## Tc00.1047053510187.240, SAM-dependent MTase RsmB/NOP-type domain-containing protein in Trypanosoma cruzi

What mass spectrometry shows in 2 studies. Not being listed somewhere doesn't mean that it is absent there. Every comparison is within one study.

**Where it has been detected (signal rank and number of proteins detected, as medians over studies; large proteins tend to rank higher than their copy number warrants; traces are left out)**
• epimastigotes	no. 1900 of 7500 (1 study)
• amastigotes	no. 1700 of 4700 (1 study)
• trypomastigotes	no. 2300 of 3400 (1 study)

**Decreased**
• Trypanosoma cruzi Sylvio X10 amastigotes purified from infected H9-C2 cardiomyocyte cultures vs Trypanosoma cruzi Sylvio X10 epimastigotes from axenic culture; amastigotes vs epimastigotes: 2.1x (n=4)
• Trypanosoma cruzi Sylvio X10 cell culture-derived trypomastigotes from infected H9-C2 cardiomyocyte cultures vs Trypanosoma cruzi Sylvio X10 epimastigotes from axenic culture; cell-derived trypomastigotes vs epimastigotes: 2.5x (n=4)